# Salmo salar roa1 Heterogeneous nuclear ribonucleoprotein A1 isoform X1 [A0A1S3LJD4]

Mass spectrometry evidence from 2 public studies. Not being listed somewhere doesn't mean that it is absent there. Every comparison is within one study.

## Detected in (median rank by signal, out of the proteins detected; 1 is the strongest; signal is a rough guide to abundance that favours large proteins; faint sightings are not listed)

skin mucus | #150 of 860 (1 study)
pituitary gland | #1700 of 9400 (1 study)
cerebellum | #2300 of 9300 (1 study)
optic tectum | #3800 of 9400 (1 study)
telencephalon | #4500 of 9700 (1 study)
medulla oblongata | #5200 of 9100 (1 study)